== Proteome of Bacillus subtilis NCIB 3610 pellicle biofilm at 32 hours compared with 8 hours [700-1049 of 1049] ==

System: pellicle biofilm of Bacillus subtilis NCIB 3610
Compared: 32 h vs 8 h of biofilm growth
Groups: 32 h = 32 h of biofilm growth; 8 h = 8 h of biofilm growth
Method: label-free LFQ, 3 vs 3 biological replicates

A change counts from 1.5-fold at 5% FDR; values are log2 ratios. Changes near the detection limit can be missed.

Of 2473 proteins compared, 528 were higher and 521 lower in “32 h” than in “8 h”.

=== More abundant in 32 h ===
ribH, 6,7-dimethyl-8-ribityllumazine synthase: +1.1, 3/3 agree
galM, Aldose 1-epimerase: +1.1, 3/3 agree
albC, Putative ABC transporter ATP-binding protein AlbC: +1.1, 3/3 agree
yfmP, HTH-type transcriptional regulator YfmP: +1.1, 3/3 agree
ribD, Riboflavin biosynthesis protein RibD: +1.1, 3/3 agree
ywrO, General stress protein 14: +1.1, 3/3 agree
yqjE, Uncharacterized protein YqjE: +1.1, 3/3 agree
bmrR, Multidrug-efflux transporter 1 regulator: +1.1, 3/3 agree
licH, Probable 6-phospho-beta-glucosidase: +1.1, 3/3 agree
pncA, Uncharacterized isochorismatase family protein PncA: +1.1, 3/3 agree
ahpC, Alkyl hydroperoxide reductase C: +1.1, 3/3 agree
ylbA, Uncharacterized protein YlbA: +1.1, 3/3 agree
mdh, Malate dehydrogenase: +1.0, 3/3 agree
yfjR, Uncharacterized oxidoreductase YfjR: +1.0, 3/3 agree
yphF, Uncharacterized protein YphF: +1.0, 3/3 agree
nap, Uncharacterized carboxylesterase nap: +1.0, 3/3 agree
yyaB, Uncharacterized protein YyaB: +1.0, 3/3 agree
ykwC, Uncharacterized oxidoreductase YkwC: +1.0, 3/3 agree
glpX, Fructose-1,6-bisphosphatase class 2: +1.0, 3/3 agree
yobJ, Uncharacterized protein YobJ: +1.0, 3/3 agree
yybN, Uncharacterized protein YybN: +1.0, 3/3 agree
resC, Cytochrome c biogenesis protein ResC: +1.0, 3/3 agree
yokB, SPbeta prophage-derived uncharacterized lipoprotein YokB: +1.0, 3/3 agree
yvrP, Putative efflux system protein YvrP: +1.0, 3/3 agree
spo0F, Sporulation initiation phosphotransferase F: +1.0, 3/3 agree
hemA, Glutamyl-tRNA reductase: +1.0, 3/3 agree
pyrR, Bifunctional protein PyrR: +1.0, 3/3 agree
icd, Isocitrate dehydrogenase [NADP]: +1.0, 3/3 agree
yvaG, Uncharacterized oxidoreductase YvaG: +1.0, 3/3 agree
htrB, Serine protease Do-like HtrB: +1.0, 3/3 agree
bsaA, Glutathione peroxidase homolog BsaA: +1.0, 3/3 agree
opcR, HTH-type transcriptional repressor OpcR: +1.0, 3/3 agree
kinD, Sporulation kinase D: +1.0, 3/3 agree
bceR, Sensory transduction protein BceR: +1.0, 3/3 agree
bfmBAB, 2-oxoisovalerate dehydrogenase subunit beta: +1.0, 3/3 agree
yvrO, Uncharacterized ABC transporter ATP-binding protein YvrO: +1.0, 3/3 agree
yitS, DegV domain-containing protein YitS: +1.0, 3/3 agree
yjiC, NDP-glycosyltransferase YjiC: +1.0, 3/3 agree
clpE, ATP-dependent Clp protease ATP-binding subunit ClpE: +0.9, 3/3 agree
bfmBB, Lipoamide acyltransferase component of branched-chain alpha-keto acid dehydrogenase complex: +0.9, 3/3 agree
bfmBAA, 2-oxoisovalerate dehydrogenase subunit alpha: +0.9, 3/3 agree
aadK, Aminoglycoside 6-adenylyltransferase: +0.9, 3/3 agree
yhfF, Uncharacterized protein YhfF: +0.9, 3/3 agree
yuxN, Uncharacterized HTH-type transcriptional regulator YuxN: +0.9, 3/3 agree
cssR, Transcriptional regulatory protein CssR: +0.9, 3/3 agree
defB, Peptide deformylase 2: +0.9, 3/3 agree
mtnU, 2-oxoglutaramate amidase: +0.9, 3/3 agree
yvbT, Uncharacterized protein YvbT: +0.9, 3/3 agree
oppF, Oligopeptide transport ATP-binding protein OppF: +0.9, 3/3 agree
swrC, Swarming motility protein SwrC: +0.9, 3/3 agree
yobS, Uncharacterized HTH-type transcriptional regulator YobS: +0.9, 3/3 agree
oppD, Oligopeptide transport ATP-binding protein OppD: +0.9, 3/3 agree
ddl, D-alanine--D-alanine ligase: +0.9, 3/3 agree
ycsN, Uncharacterized oxidoreductase YcsN: +0.9, 3/3 agree
licT, Transcription antiterminator LicT: +0.9, 3/3 agree
buk, Probable butyrate kinase: +0.9, 3/3 agree
yuxL, Uncharacterized peptidase YuxL: +0.9, 3/3 agree
sinR, HTH-type transcriptional regulator SinR: +0.9, 3/3 agree
gpsB, Cell cycle protein GpsB: +0.9, 3/3 agree
bshB2, Probable N-acetyl-alpha-D-glucosaminyl L-malate deacetylase 2: +0.9, 3/3 agree
galE, UDP-glucose 4-epimerase: +0.9, 3/3 agree
yybB, Probable metallo-hydrolase YybB: +0.9, 3/3 agree
yfiY, Probable siderophore-binding lipoprotein YfiY: +0.9, 3/3 agree
sufS, Cysteine desulfurase SufS: +0.9, 3/3 agree
fra, Intracellular iron chaperone frataxin: +0.9, 3/3 agree
sigI, RNA polymerase sigma factor SigI: +0.9, 3/3 agree
darA, Cyclic di-AMP receptor A: +0.9, 3/3 agree
nagB, Glucosamine-6-phosphate deaminase 1: +0.9, 3/3 agree
ypmQ, SCO1 protein homolog: +0.9, 3/3 agree
yuaE, Uncharacterized protein YuaE: +0.9, 3/3 agree
yqcF, Immunity protein YqcF: +0.9, 3/3 agree
rarA, Replication-associated recombination protein A: +0.9, 3/3 agree
yurT, Uncharacterized protein YurT: +0.8, 3/3 agree
thiM, Hydroxyethylthiazole kinase: +0.8, 3/3 agree
yvcN, Uncharacterized acetyltransferase YvcN: +0.8, 3/3 agree
yczJ, Uncharacterized protein YczJ: +0.8, 3/3 agree
yhaA, Putative amidohydrolase YhaA: +0.8, 3/3 agree
ribE, Riboflavin synthase: +0.8, 3/3 agree
ydfG, Uncharacterized protein YdfG: +0.8, 3/3 agree
ywpJ, Phosphatase YwpJ: +0.8, 3/3 agree
yraH, Uncharacterized protein YraH: +0.8, 3/3 agree
sufD, Iron-sulfur cluster assembly protein SufD: +0.8, 3/3 agree
ytjP, Putative dipeptidase YtjP: +0.8, 3/3 agree
ywlE, Protein-arginine-phosphatase: +0.8, 3/3 agree
ypeP, Uncharacterized protein YpeP: +0.8, 3/3 agree
ydbS, UPF0699 transmembrane protein YdbS: +0.8, 3/3 agree
ycxB, Uncharacterized protein YcxB: +0.8, 3/3 agree
yitI, Uncharacterized N-acetyltransferase YitI: +0.8, 3/3 agree
ywqG, Uncharacterized protein YwqG: +0.8, 3/3 agree
mhqD, Putative hydrolase MhqD: +0.8, 3/3 agree
ccpN, Transcriptional repressor CcpN: +0.8, 3/3 agree
yhxA, Uncharacterized aminotransferase YhxA: +0.8, 3/3 agree
dsdA, Probable D-serine dehydratase: +0.8, 3/3 agree
pksE, Polyketide biosynthesis protein PksE: +0.8, 3/3 agree
ytpA, Phospholipase YtpA: +0.8, 3/3 agree
rph, Rifampicin phosphotransferase: +0.8, 3/3 agree
ydbC, Uncharacterized protein YdbC: +0.8, 3/3 agree
yojF, Uncharacterized protein YojF: +0.8, 3/3 agree
murQ, N-acetylmuramic acid 6-phosphate etherase: +0.8, 3/3 agree
cdaR, CdaA regulatory protein CdaR: +0.8, 3/3 agree
ywqE, Tyrosine-protein phosphatase YwqE: +0.8, 3/3 agree
brxB, Bacilliredoxin BrxB: +0.8, 3/3 agree
yodB, HTH-type transcriptional regulator YodB: +0.8, 3/3 agree
yuxO, Putative esterase ComA2: +0.8, 3/3 agree
ipi, Intracellular proteinase inhibitor: +0.8, 3/3 agree
msrB, Peptide methionine sulfoxide reductase MsrB: +0.8, 3/3 agree
yfjM, Uncharacterized protein YfjM: +0.7, 3/3 agree
mleA, NAD-dependent malic enzyme 1: +0.7, 3/3 agree
yyaT, Uncharacterized protein YyaT: +0.7, 3/3 agree
remB, Extracellular matrix regulatory protein B: +0.7, 3/3 agree
bceA, Bacitracin export ATP-binding protein BceA: +0.7, 3/3 agree
ykqA, Putative gamma-glutamylcyclotransferase YkqA: +0.7, 3/3 agree
iolS, Aldo-keto reductase IolS: +0.7, 3/3 agree
kinA, Sporulation kinase A: +0.7, 3/3 agree
iolU, scyllo-inositol 2-dehydrogenase (NADP(+)) IolU: +0.7, 3/3 agree
mapB, Methionine aminopeptidase 2: +0.7, 3/3 agree
ywbO, Uncharacterized protein YwbO: +0.7, 3/3 agree
ecsA, ABC-type transporter ATP-binding protein EcsA: +0.7, 3/3 agree
azoR2, FMN-dependent NADH:quinone oxidoreductase 2: +0.7, 3/3 agree
yjcH, Uncharacterized protein YjcH: +0.7, 3/3 agree
yqkF, Uncharacterized oxidoreductase YqkF: +0.7, 3/3 agree
yvgN, Glyoxal reductase: +0.7, 3/3 agree
pepF, Oligopeptidase PepF: +0.7, 3/3 agree
yxjI, Uncharacterized protein YxjI: +0.7, 3/3 agree
ywaD, Aminopeptidase YwaD: +0.7, 3/3 agree
bfmBC, Dihydrolipoyl dehydrogenase: +0.7, 3/3 agree
ycdB, Uncharacterized protein YcdB: +0.7, 3/3 agree
yyaL, Uncharacterized protein YyaL: +0.7, 3/3 agree
pksM, Polyketide synthase PksM: +0.7, 3/3 agree
ohrR, Organic hydroperoxide resistance transcriptional regulator: +0.7, 3/3 agree
bdhA, (R,R)-butanediol dehydrogenase: +0.7, 3/3 agree
yisK, Oxaloacetate tautomerase YisK: +0.7, 3/3 agree
spx, Global transcriptional regulator Spx: +0.7, 3/3 agree
comA, Transcriptional regulatory protein ComA: +0.7, 3/3 agree
sbcD, Nuclease SbcCD subunit D: +0.7, 3/3 agree
uvrB, UvrABC system protein B: +0.7, 3/3 agree
yokJ, Immunity protein YokJ: +0.7, 3/3 agree
yqhT, Uncharacterized peptidase YqhT: +0.7, 3/3 agree
mgfK, Gluconeogenesis factor: +0.7, 3/3 agree
yitH, Uncharacterized N-acetyltransferase YitH: +0.7, 3/3 agree
sufC, Vegetative protein 296: +0.7, 3/3 agree
nagR, HTH-type transcriptional repressor NagR: +0.7, 3/3 agree
rsbT, Serine/threonine-protein kinase RsbT: +0.7, 3/3 agree
prfB, Peptide chain release factor 2: +0.7, 3/3 agree
tal, Transaldolase: +0.7, 3/3 agree
sbcC, Nuclease SbcCD subunit C: +0.7, 3/3 agree
ytcJ, Putative amidohydrolase YtcJ: +0.7, 3/3 agree
noc, Nucleoid occlusion protein: +0.7, 3/3 agree
ylmE, Pyridoxal phosphate homeostasis protein: +0.7, 3/3 agree
gbsB, Choline dehydrogenase: +0.7, 3/3 agree
acpK, Polyketide biosynthesis acyl-carrier-protein AcpK: +0.7, 3/3 agree
recA, Protein RecA: +0.6, 3/3 agree
dnaE, DNA polymerase III subunit alpha: +0.6, 3/3 agree
ffh, Signal recognition particle protein: +0.6, 3/3 agree
bdbA, Disulfide bond formation protein A: +0.6, 3/3 agree
rnz, Ribonuclease Z: +0.6, 3/3 agree
glvR, HTH-type transcriptional regulator GlvR: +0.6, 3/3 agree
yvaP, Uncharacterized HTH-type transcriptional regulator YvaP: +0.6, 3/3 agree
yqxK, Uncharacterized protein YqxK: +0.6, 3/3 agree
nagA, N-acetylglucosamine-6-phosphate deacetylase: +0.6, 3/3 agree
kapB, Kinase-associated lipoprotein B: +0.6, 3/3 agree
pdxS, Pyridoxal 5'-phosphate synthase subunit PdxS: +0.6, 3/3 agree
yhfP, Putative quinone oxidoreductase YhfP: +0.6, 3/3 agree
atpC, ATP synthase epsilon chain: +0.6, 3/3 agree
hemL, Glutamate-1-semialdehyde 2,1-aminomutase: +0.6, 3/3 agree
soj, Sporulation initiation inhibitor protein Soj: +0.6, 3/3 agree
pksN, Polyketide synthase PksN: +0.6, 3/3 agree
yszB, UPF0735 ACT domain-containing protein YszB: +0.6, 3/3 agree
yqfO, GTP cyclohydrolase 1 type 2 homolog: +0.6, 3/3 agree
polX, DNA polymerase/3'-5' exonuclease PolX: +0.6, 3/3 agree
ygaF, Peroxiredoxin Bcp: +0.6, 3/3 agree
sfp, 4'-phosphopantetheinyl transferase Sfp: +0.6, 3/3 agree

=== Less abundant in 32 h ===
yhgE, Uncharacterized protein YhgE: -1.1, 3/3 agree
bioB, Biotin synthase: -1.1, 3/3 agree
ssuB, Aliphatic sulfonates import ATP-binding protein SsuB: -1.1, 3/3 agree
tagD, Glycerol-3-phosphate cytidylyltransferase: -1.1, 3/3 agree
yddM, Uncharacterized protein YddM: -1.1, 3/3 agree
engB, Probable GTP-binding protein EngB: -1.0, 3/3 agree
iolC, 5-dehydro-2-deoxygluconokinase: -1.0, 3/3 agree
prmA, Ribosomal protein L11 methyltransferase: -1.0, 3/3 agree
queC, 7-cyano-7-deazaguanine synthase: -1.0, 3/3 agree
iolA, Malonate-semialdehyde dehydrogenase: -1.0, 3/3 agree
sirB, Sirohydrochlorin ferrochelatase: -1.0, 3/3 agree
ylbC, Uncharacterized membrane protein YlbC: -1.0, 3/3 agree
topB, DNA topoisomerase 3: -1.0, 3/3 agree
ilvK, Branched-chain-amino-acid aminotransferase 2: -1.0, 3/3 agree
rnhB, Ribonuclease HII: -1.0, 3/3 agree
rsfS, Ribosomal silencing factor RsfS: -1.0, 3/3 agree
yfmL, Probable ATP-dependent RNA helicase YfmL: -1.0, 3/3 agree
tagF, Teichoic acid poly(glycerol phosphate) polymerase: -1.0, 3/3 agree
rsmH, Ribosomal RNA small subunit methyltransferase H: -1.0, 3/3 agree
dnaC, Replicative DNA helicase DnaC: -1.0, 3/3 agree
parE, DNA topoisomerase 4 subunit B: -1.0, 3/3 agree
cca, CCA-adding enzyme: -1.0, 3/3 agree
rplJ, Large ribosomal subunit protein uL10: -1.0, 3/3 agree
truA, tRNA pseudouridine synthase A: -1.0, 3/3 agree
moaA, GTP 3',8-cyclase: -1.0, 3/3 agree
mreC, Cell shape-determining protein MreC: -1.0, 3/3 agree
aroA, Protein AroA(G): -1.0, 3/3 agree
deoD, Purine nucleoside phosphorylase DeoD-type: -1.0, 3/3 agree
lysA, Diaminopimelate decarboxylase: -1.0, 3/3 agree
hepS, Heptaprenyl diphosphate synthase component 1: -1.0, 3/3 agree
ykaA, UPF0111 protein YkaA: -1.0, 3/3 agree
murG, UDP-N-acetylglucosamine--N-acetylmuramyl-(pentapeptide) pyrophosphoryl-undecaprenol N-acetylglucosamine transferase: -0.9, 3/3 agree
ggaA, Minor teichoic acid biosynthesis protein GgaA: -0.9, 3/3 agree
citA, Citrate synthase 1: -0.9, 3/3 agree
yuxK, Uncharacterized protein YuxK: -0.9, 3/3 agree
mecA, Adapter protein MecA 1: -0.9, 3/3 agree
ydeM, Uncharacterized protein YdeM: -0.9, 3/3 agree
yhfT, Uncharacterized acyl--CoA ligase YhfT: -0.9, 3/3 agree
gutB, Sorbitol dehydrogenase: -0.9, 3/3 agree
murC, UDP-N-acetylmuramate--L-alanine ligase: -0.9, 3/3 agree
yqeM, Putative methyltransferase YqeM: -0.9, 3/3 agree
dxr, 1-deoxy-D-xylulose 5-phosphate reductoisomerase: -0.9, 3/3 agree
mscL, Large-conductance mechanosensitive channel: -0.9, 3/3 agree
hpr, DNA-binding transcriptional repressor ScoC: -0.9, 3/3 agree
sul, Dihydropteroate synthase: -0.9, 3/3 agree
trpB, Tryptophan synthase beta chain: -0.9, 3/3 agree
wprA, Cell wall-associated protease: -0.9, 3/3 agree
gamR, HTH-type transcriptional repressor GamR: -0.9, 3/3 agree
argJ, Arginine biosynthesis bifunctional protein ArgJ: -0.9, 3/3 agree
ypmS, Uncharacterized protein YpmS: -0.9, 3/3 agree
sipU, Signal peptidase I U: -0.9, 3/3 agree
ylyB, Uncharacterized RNA pseudouridine synthase YlyB: -0.9, 3/3 agree
ylbH, Putative rRNA methyltransferase YlbH: -0.9, 3/3 agree
yvyE, IMPACT family member YvyE: -0.9, 3/3 agree
trpC, Indole-3-glycerol phosphate synthase: -0.9, 3/3 agree
yrhO, Uncharacterized protein YrhO: -0.9, 3/3 agree
argH, Argininosuccinate lyase: -0.9, 3/3 agree
smc, Chromosome partition protein Smc: -0.9, 3/3 agree
yugH, Putative aminotransferase YugH: -0.9, 3/3 agree
alr2, Alanine racemase 2: -0.9, 3/3 agree
adk, Adenylate kinase: -0.8, 3/3 agree
rplL, Large ribosomal subunit protein bL12: -0.8, 3/3 agree
ywqD, Tyrosine-protein kinase YwqD: -0.8, 3/3 agree
pdhI, Pyruvate dehydrogenase inhibitor: -0.8, 3/3 agree
ypcP, 5'-3' exonuclease: -0.8, 3/3 agree
sigH, RNA polymerase sigma-H factor: -0.8, 3/3 agree
rsbV, Anti-sigma-B factor antagonist: -0.8, 3/3 agree
purU, Formyltetrahydrofolate deformylase: -0.8, 3/3 agree
ilvA, L-threonine dehydratase biosynthetic IlvA: -0.8, 3/3 agree
rpmG3, Large ribosomal subunit protein bL33C: -0.8, 3/3 agree
dinG, 3'-5' exonuclease DinG: -0.8, 3/3 agree
yhaN, Uncharacterized protein YhaN: -0.8, 3/3 agree
folC, Dihydrofolate synthase/folylpolyglutamate synthase: -0.8, 3/3 agree
bioI, Biotin biosynthesis cytochrome P450: -0.8, 3/3 agree
nadD, Nicotinate-nucleotide adenylyltransferase: -0.8, 3/3 agree
dapF, Diaminopimelate epimerase: -0.8, 3/3 agree
sdaAB, Probable L-serine dehydratase, beta chain: -0.8, 3/3 agree
mrgA, Metalloregulation DNA-binding stress protein: -0.8, 3/3 agree
rqcP2, Ribosome-associated protein quality control protein P2: -0.8, 3/3 agree
yopR, SPbeta prophage-derived uncharacterized protein YopR: -0.8, 3/3 agree
rimP, Ribosome maturation factor RimP: -0.8, 3/3 agree
metE, 5-methyltetrahydropteroyltriglutamate--homocysteine methyltransferase: -0.8, 3/3 agree
yugG, Uncharacterized HTH-type transcriptional regulator YugG: -0.8, 3/3 agree
yjhA, Uncharacterized lipoprotein YjhA: -0.8, 3/3 agree
yrvD, Uncharacterized protein YrvD: -0.8, 3/3 agree
ohrA, Organic hydroperoxide resistance protein OhrA: -0.8, 3/3 agree
ydiP, Type II methyltransferase M2.BsuMI: -0.8, 3/3 agree
tagT, Polyisoprenyl-teichoic acid--peptidoglycan teichoic acid transferase TagT: -0.8, 3/3 agree
hisC, Histidinol-phosphate aminotransferase: -0.8, 3/3 agree
ydgI, Putative NAD(P)H nitroreductase YdgI: -0.8, 3/3 agree
ylaI, Uncharacterized protein YlaI: -0.8, 3/3 agree
yojN, Uncharacterized protein YojN: -0.8, 3/3 agree
speB, Agmatinase: -0.8, 3/3 agree
ydjE, Uncharacterized sugar kinase YdjE: -0.8, 3/3 agree
ylmA, Uncharacterized ABC transporter ATP-binding protein YlmA: -0.8, 3/3 agree
tyrA, Prephenate dehydrogenase: -0.8, 3/3 agree
lnrK, Transcriptional regulatory protein LnrK: -0.8, 3/3 agree
recQ, ATP-dependent DNA helicase RecQ: -0.8, 3/3 agree
apt, Adenine phosphoribosyltransferase: -0.8, 3/3 agree
fapR, Transcription factor FapR: -0.8, 3/3 agree
scpB, Segregation and condensation protein B: -0.8, 3/3 agree
cheY, Chemotaxis protein CheY: -0.8, 3/3 agree
pheA, Prephenate dehydratase: -0.8, 3/3 agree
ymfC, Uncharacterized HTH-type transcriptional regulator YmfC: -0.8, 3/3 agree
bipA, Large ribosomal subunit assembly factor BipA: -0.7, 3/3 agree
yjqA, Uncharacterized protein YjqA: -0.7, 3/3 agree
fliW, Flagellar assembly factor FliW: -0.7, 3/3 agree
yvbJ, Uncharacterized membrane protein YvbJ: -0.7, 3/3 agree
ilvD, Dihydroxy-acid dehydratase: -0.7, 3/3 agree
sipT, Signal peptidase I T: -0.7, 3/3 agree
ywoF, Uncharacterized protein YwoF: -0.7, 3/3 agree
ywdF, Uncharacterized glycosyltransferase YwdF: -0.7, 3/3 agree
yacD, Putative peptidyl-prolyl cis-trans isomerase YacD: -0.7, 3/3 agree
yodJ, Putative carboxypeptidase YodJ: -0.7, 3/3 agree
ydiO, Type II methyltransferase M1.BsuMI: -0.7, 3/3 agree
era, GTPase Era: -0.7, 3/3 agree
yhcH, Uncharacterized ABC transporter ATP-binding protein YhcH: -0.7, 3/3 agree
ygxA, Uncharacterized protein YgxA: -0.7, 3/3 agree
moaE, Molybdopterin synthase catalytic subunit: -0.7, 3/3 agree
cmk, Cytidylate kinase: -0.7, 3/3 agree
valS, Valine--tRNA ligase: -0.7, 3/3 agree
lepA, Elongation factor 4: -0.7, 3/3 agree
pcrA, ATP-dependent DNA helicase PcrA: -0.7, 3/3 agree
ydjH, UPF0603 protein YdjH: -0.7, 3/3 agree
dnaB, Replicative helicase loading/DNA remodeling protein DnaB: -0.7, 3/3 agree
glcR, HTH-type transcriptional repressor GlcR: -0.7, 3/3 agree
yutJ, NADH dehydrogenase-like protein YutJ: -0.7, 3/3 agree
yqxD, UPF0178 protein YqxD: -0.7, 3/3 agree
yhcX, Probable hydrolase YhcX: -0.7, 3/3 agree
yneP, Putative acyl-CoA thioesterase YneP: -0.7, 3/3 agree
yoxD, Uncharacterized oxidoreductase YoxD: -0.7, 3/3 agree
ligA, DNA ligase: -0.7, 3/3 agree
rnjB, Ribonuclease J2: -0.7, 3/3 agree
rsmG, Ribosomal RNA small subunit methyltransferase G: -0.7, 3/3 agree
glpK, Glycerol kinase: -0.7, 3/3 agree
pbpB, Penicillin-binding protein 2B: -0.7, 3/3 agree
yueB, ESX secretion system protein YueB: -0.7, 3/3 agree
yrbC, Probable transcriptional regulatory protein YrbC: -0.7, 3/3 agree
bacF, Transaminase BacF: -0.7, 3/3 agree
dltD, Protein DltD: -0.7, 3/3 agree
yfkJ, Low molecular weight protein-tyrosine-phosphatase YfkJ: -0.7, 3/3 agree
yerH, Uncharacterized lipoprotein YerH: -0.7, 3/3 agree
rplD, Large ribosomal subunit protein uL4: -0.7, 3/3 agree
yckB, Probable ABC transporter extracellular-binding protein YckB: -0.6, 3/3 agree
der, GTPase Der: -0.6, 3/3 agree
glnR, HTH-type transcriptional regulator GlnR: -0.6, 3/3 agree
hepT, Heptaprenyl diphosphate synthase component 2: -0.6, 3/3 agree
radA, DNA repair protein RadA: -0.6, 3/3 agree
coaD, Phosphopantetheine adenylyltransferase: -0.6, 3/3 agree
iolW, scyllo-inositol 2-dehydrogenase (NADP(+)) IolW: -0.6, 3/3 agree
recJ, Single-stranded-DNA-specific exonuclease RecJ: -0.6, 3/3 agree
thyA1, Thymidylate synthase 1: -0.6, 3/3 agree
truB, tRNA pseudouridine synthase B: -0.6, 3/3 agree
holA, DNA polymerase III subunit delta: -0.6, 3/3 agree
rpsD, Small ribosomal subunit protein uS4: -0.6, 3/3 agree
yqzD, Uncharacterized protein YqzD: -0.6, 3/3 agree
fruK, 1-phosphofructokinase: -0.6, 3/3 agree
ykyB, Uncharacterized protein YkyB: -0.6, 3/3 agree
rlmH, Ribosomal RNA large subunit methyltransferase H: -0.6, 3/3 agree
fabL, Enoyl-[acyl-carrier-protein] reductase [NADPH] FabL: -0.6, 3/3 agree
trmFO, Methylenetetrahydrofolate--tRNA-(uracil-5-)-methyltransferase TrmFO: -0.6, 3/3 agree
whiA, Probable cell division protein WhiA: -0.6, 3/3 agree
alr1, Alanine racemase 1: -0.6, 3/3 agree
yutE, Putative RNase YutE: -0.6, 3/3 agree
wapA, tRNA nuclease WapA: -0.6, 3/3 agree
padR, Negative transcriptional regulator PadR: -0.6, 3/3 agree
yqxC, Putative rRNA methyltransferase YqxC: -0.6, 3/3 agree
yhcW, Putative phosphatase YhcW: -0.6, 3/3 agree
rpsK, Small ribosomal subunit protein uS11: -0.6, 3/3 agree
ccdB, Protein CcdB: -0.6, 3/3 agree
pyrG, CTP synthase: -0.6, 3/3 agree
pdaC, Peptidoglycan-N-acetylmuramic acid deacetylase PdaC: -0.6, 3/3 agree
secA, Protein translocase subunit SecA: -0.6, 3/3 agree
hflX, GTPase HflX: -0.6, 3/3 agree
yjlC, Uncharacterized protein YjlC: -0.6, 3/3 agree
speE, Polyamine aminopropyltransferase: -0.6, 3/3 agree
uppS, Isoprenyl transferase: -0.6, 3/3 agree
aspS, Aspartate--tRNA(Asp/Asn) ligase: -0.6, 3/3 agree